## Bos taurus MGST1 Microsomal glutathione S-transferase 1 [Q64L89]

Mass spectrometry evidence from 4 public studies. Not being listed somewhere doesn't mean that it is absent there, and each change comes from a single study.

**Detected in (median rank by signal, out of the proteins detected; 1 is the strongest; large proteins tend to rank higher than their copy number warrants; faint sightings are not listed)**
  myoblasts | no. 170 of 4800 (1 study)
  kidney | no. 1500 of 5200 (1 study)
  rumen epithelium | no. 1700 of 3000 (1 study)

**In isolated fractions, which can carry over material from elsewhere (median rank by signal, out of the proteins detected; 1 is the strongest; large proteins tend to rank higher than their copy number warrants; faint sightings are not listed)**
  liver, membranes | no. 280 of 1000 (1 study)

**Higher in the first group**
  conventional differentiation medium vs undifferentiated myoblasts in myoblast medium [primary bovine myoblast lines derived from skeletal muscle and expanded in culture]: 1.7x (n=2)